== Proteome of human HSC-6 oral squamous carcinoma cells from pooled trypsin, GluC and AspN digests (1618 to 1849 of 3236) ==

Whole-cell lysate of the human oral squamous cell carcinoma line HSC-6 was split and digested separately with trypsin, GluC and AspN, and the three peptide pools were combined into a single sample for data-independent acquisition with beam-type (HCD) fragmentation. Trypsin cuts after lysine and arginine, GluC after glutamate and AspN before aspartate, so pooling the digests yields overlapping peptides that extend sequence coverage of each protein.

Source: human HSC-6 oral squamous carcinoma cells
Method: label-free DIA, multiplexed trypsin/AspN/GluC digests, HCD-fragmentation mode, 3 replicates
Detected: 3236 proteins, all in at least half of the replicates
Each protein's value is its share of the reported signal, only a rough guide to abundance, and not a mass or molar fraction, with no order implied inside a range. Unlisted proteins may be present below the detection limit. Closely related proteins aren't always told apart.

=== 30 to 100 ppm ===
AATF, Protein AATF
ACOT9, Acyl-coenzyme A thioesterase 9, mitochondrial
ADH5, Alcohol dehydrogenase class-3
AKAP8, A-kinase anchor protein 8
AKR7A2, Aflatoxin B1 aldehyde reductase member 2
ALPP, Alkaline phosphatase, placental type
ANLN, Anillin
ANP32E, Acidic leucine-rich nuclear phosphoprotein 32 family member E
AP2M1, AP-2 complex subunit mu
APEH, Acylamino-acid-releasing enzyme
APOO, MICOS complex subunit MIC26
APRT, Adenine phosphoribosyltransferase
ATL3, Atlastin-3
ATP6AP1, V-type proton ATPase subunit S1
ATXN2L, Ataxin-2-like protein
BAG2, BAG family molecular chaperone regulator 2
BAZ1A, Bromodomain adjacent to zinc finger domain protein 1A
BCAS2, Pre-mRNA-splicing factor SPF27
BMS1, Ribosome biogenesis protein BMS1 homolog
CALCOCO2, Calcium-binding and coiled-coil domain-containing protein 2
CAPN1, Calpain-1 catalytic subunit
CAT, Catalase
CAV2, Caveolin-2
CCDC51, Mitochondrial potassium channel
CD320, CD320 antigen
CDC73, Parafibromin
CDCP1, CUB domain-containing protein 1
CDK9, Cyclin-dependent kinase 9
CEBPB, CCAAT/enhancer-binding protein beta
CHMP4B, Charged multivesicular body protein 4b
CKMT1A, Creatine kinase U-type, mitochondrial
CMPK1, UMP-CMP kinase
CNNM4, Metal transporter CNNM4
CNP, 2',3'-cyclic-nucleotide 3'-phosphodiesterase
COPS2, COP9 signalosome complex subunit 2
CPT1A, Carnitine O-palmitoyltransferase 1, liver isoform
CRKL, Crk-like protein
CTCF, Transcriptional repressor CTCF
CTR9, RNA polymerase-associated protein CTR9 homolog
CWC15, Spliceosome-associated protein CWC15 homolog
DCAF13, DDB1- and CUL4-associated factor 13
DDB2, DNA damage-binding protein 2
DDRGK1, DDRGK domain-containing protein 1
DDX6, Probable ATP-dependent RNA helicase DDX6
DHRS4, Dehydrogenase/reductase SDR family member 4
DIDO1, Death-inducer obliterator 1
DNAJB12, DnaJ homolog subfamily B member 12
DPF2, Zinc finger protein ubi-d4
DPP3, Dipeptidyl peptidase 3
DRG1, Developmentally-regulated GTP-binding protein 1
DST, Dystonin
EARS2, Nondiscriminating glutamyl-tRNA synthetase EARS2, mitochondrial
EEA1, Early endosome antigen 1
EHD2, EH domain-containing protein 2
EIF2AK2, Interferon-induced, double-stranded RNA-activated protein kinase
EIF3J, Eukaryotic translation initiation factor 3 subunit J
EIF3L, Eukaryotic translation initiation factor 3 subunit L
ELOC, Elongin-C
EPS15L1, Epidermal growth factor receptor substrate 15-like 1
ESD, S-formylglutathione hydrolase
EXOSC1, Exosome complex component CSL4
FAM98B, Protein FAM98B
FXR2, RNA-binding protein FXR2
GID8, Glucose-induced degradation protein 8 homolog
GLB1, Beta-galactosidase
GNG5, Guanine nucleotide-binding protein G(I)/G(S)/G(O) subunit gamma-5
GNL2, Nucleolar GTP-binding protein 2
GOLT1B, Vesicle transport protein GOT1B
GPAA1, GPI-anchor transamidase component GPAA1
GPC1, Glypican-1
GPS1, COP9 signalosome complex subunit 1
GRHL2, Grainyhead-like protein 2 homolog
GRN, Progranulin
H1-1, Histone H1.1
HARS1, Histidine--tRNA ligase, cytoplasmic
HARS2, Histidine--tRNA ligase, mitochondrial
HEXIM1, Protein HEXIM1
HIBCH, 3-hydroxyisobutyryl-CoA hydrolase, mitochondrial
HINT2, Adenosine 5'-monophosphoramidase HINT2
HK2, Hexokinase-2
HPCAL1/HPCA, Hippocalcin-like protein 1
HSBP1, Heat shock factor-binding protein 1
HSPA13, Heat shock 70 kDa protein 13
HSPA14, Heat shock 70 kDa protein 14
HTRA2, Serine protease HTRA2, mitochondrial
IGF2R, Cation-independent mannose-6-phosphate receptor
IPO4, Importin-4
IPO7, Importin-7
JUNB, Transcription factor JunB
KIF2C, Kinesin-like protein KIF2C
KIF4A, Chromosome-associated kinesin KIF4A
KPNA3, Importin subunit alpha-4
KRR1, KRR1 small subunit processome component homolog
LAMC1, Laminin subunit gamma-1
LAMTOR2, Ragulator complex protein LAMTOR2
LAMTOR3, Ragulator complex protein LAMTOR3
LAMTOR5, Ragulator complex protein LAMTOR5
LARP4, La-related protein 4
LGMN, Legumain
LPCAT1, Lysophosphatidylcholine acyltransferase 1
LYN, Tyrosine-protein kinase Lyn
MAK16, Protein MAK16 homolog
MAN2B1, Lysosomal alpha-mannosidase
MAP4, Microtubule-associated protein 4
MAT2B, Methionine adenosyltransferase 2 subunit beta
MCCC2, Methylcrotonoyl-CoA carboxylase beta chain, mitochondrial
MDC1, Mediator of DNA damage checkpoint protein 1
METAP2, Methionine aminopeptidase 2
MINPP1, Multiple inositol polyphosphate phosphatase 1
MLEC, Malectin
MMAB, Corrinoid adenosyltransferase MMAB
MRE11, Double-strand break repair protein MRE11
MRPL18, Large ribosomal subunit protein uL18m
MRPL2, Large ribosomal subunit protein uL2m
MRPL48, Large ribosomal subunit protein mL48
MRPS10, Small ribosomal subunit protein uS10m
MRPS11, Small ribosomal subunit protein uS11m
MRPS31, Small ribosomal subunit protein mS31
MT2A, Metallothionein-2
MTA1, Metastasis-associated protein MTA1
MTAP, S-methyl-5'-thioadenosine phosphorylase
MTX2, Metaxin-2
NDUFA10, NADH dehydrogenase [ubiquinone] 1 alpha subcomplex subunit 10, mitochondrial
NDUFS6, NADH dehydrogenase [ubiquinone] iron-sulfur protein 6, mitochondrial
NELFE, Negative elongation factor E
NFU1, NFU1 iron-sulfur cluster scaffold homolog, mitochondrial
NOC2L, Nucleolar complex protein 2 homolog
NOL11, Nucleolar protein 11
NOL7, U3 small nucleolar RNA-associated protein NOL7
NOP14, Nucleolar protein 14
NOP16, Nucleolar protein 16
NPTN, Neuroplastin
NUMB, Protein numb homolog
NUP214, Nuclear pore complex protein Nup214
NUP43, Nucleoporin Nup43
NUP98, Nuclear pore complex protein Nup98-Nup96
OGT, UDP-N-acetylglucosamine--peptide N-acetylglucosaminyltransferase 110 kDa subunit
P3H1, Prolyl 3-hydroxylase 1
P4HA1, Prolyl 4-hydroxylase subunit alpha-1
PAFAH1B1, Platelet-activating factor acetylhydrolase IB subunit beta
PALM2AKAP2, PALM2-AKAP2 fusion protein
PARN, Poly(A)-specific ribonuclease PARN
PAWR, PRKC apoptosis WT1 regulator protein
PBDC1, Protein PBDC1
PCK2, Phosphoenolpyruvate carboxykinase [GTP], mitochondrial
PDS5A, Sister chromatid cohesion protein PDS5 homolog A
PEDS1, Plasmanylethanolamine desaturase 1
PFDN5, Prefoldin subunit 5
PGLS, 6-phosphogluconolactonase
PHIP, PH-interacting protein
PITPNB, Phosphatidylinositol transfer protein beta isoform
PKP1, Plakophilin-1
PLOD2, Procollagen-lysine,2-oxoglutarate 5-dioxygenase 2
PLRG1, Pleiotropic regulator 1
POLR2D, DNA-directed RNA polymerase II subunit RPB4
PPA2, Inorganic pyrophosphatase 2, mitochondrial
PPAN, Suppressor of SWI4 1 homolog
PPM1G, Protein phosphatase 1G
PPP4C, Serine/threonine-protein phosphatase 4 catalytic subunit
PRMT5, Protein arginine N-methyltransferase 5
PRP4K, Serine/threonine-protein kinase PRP4 homolog
PSMD12, 26S proteasome non-ATPase regulatory subunit 12
PSMD5, 26S proteasome non-ATPase regulatory subunit 5
PTRH2, Peptidyl-tRNA hydrolase 2, mitochondrial
PUS1, Pseudouridylate synthase 1 homolog
RAB18, Ras-related protein Rab-18
RAD50, DNA repair protein RAD50
RALB, Ras-related protein Ral-B
RBBP5, Retinoblastoma-binding protein 5
RBFOX2, RNA binding protein fox-1 homolog 2
RBM17, Splicing factor 45
RBM26, RNA-binding protein 26
RBM34, RNA-binding protein 34
RBM47, RNA-binding protein 47
RBM7, RNA-binding protein 7
REXO4, RNA exonuclease 4
RIF1, Telomere-associated protein RIF1
RING1, E3 ubiquitin-protein ligase RING1
RNMT, mRNA cap guanine-N(7) methyltransferase
RPA2, Replication protein A 32 kDa subunit
RPF1, Ribosome production factor 1
RPL37, Large ribosomal subunit protein eL37
RPS19BP1, Active regulator of SIRT1
SARS2, Serine--tRNA ligase, mitochondrial
SEH1L, Nucleoporin SEH1
SLC35B2, Adenosine 3'-phospho 5'-phosphosulfate transporter 1
SLC38A2, Sodium-coupled neutral amino acid symporter 2
SLTM, SAFB-like transcription modulator
SMC4, Structural maintenance of chromosomes protein 4
SMIM12, Small integral membrane protein 12
SNX3, Sorting nexin-3
SOD1, Superoxide dismutase [Cu-Zn]
SORD, Sorbitol dehydrogenase
SP100, Nuclear autoantigen Sp-100
SPINT2, Kunitz-type protease inhibitor 2
SPOUT1, 28S rRNA (uridine-N(3))-methyltransferase
SRP72, Signal recognition particle subunit SRP72
SRPRA, Signal recognition particle receptor subunit alpha
SRSF4, Serine/arginine-rich splicing factor 4
STAT1, Signal transducer and activator of transcription 1-alpha/beta
STRAP, Serine-threonine kinase receptor-associated protein
SUPT5H, Transcription elongation factor SPT5
SURF1, Surfeit locus protein 1
SYMPK, Symplekin
TACSTD2, Tumor-associated calcium signal transducer 2
TEAD1, Transcriptional enhancer factor TEF-1
TEX10, Testis-expressed protein 10
TFAP2C, Transcription factor AP-2 gamma
TFG, Protein TFG
THBS1, Thrombospondin-1
TLN1, Talin-1
TM9SF4, Transmembrane 9 superfamily member 4
TMED3, Transmembrane emp24 domain-containing protein 3
TMT1A, Thiol S-methyltransferase TMT1A
TP63, Tumor protein 63
TPBG, Trophoblast glycoprotein
TRIP12, E3 ubiquitin-protein ligase TRIP12
TRMT61A, tRNA (adenine(58)-N(1))-methyltransferase catalytic subunit TRMT61A
TRPM6, Transient receptor potential cation channel subfamily M member 6
TST, Thiosulfate sulfurtransferase
TUBB3, Tubulin beta-3 chain
UBAP2L, Ubiquitin-associated protein 2-like
UGGT1, UDP-glucose:glycoprotein glucosyltransferase 1
VPS26A, Vacuolar protein sorting-associated protein 26A
VPS45, Vacuolar protein sorting-associated protein 45
WARS2, Tryptophan--tRNA ligase, mitochondrial
WTAP, Pre-mRNA-splicing regulator WTAP
XPNPEP3, Xaa-Pro aminopeptidase 3
XRCC1, DNA repair protein XRCC1
YIPF4, Protein YIPF4
ZC3HAV1, Zinc finger CCCH-type antiviral protein 1
ZNF638, Zinc finger protein 638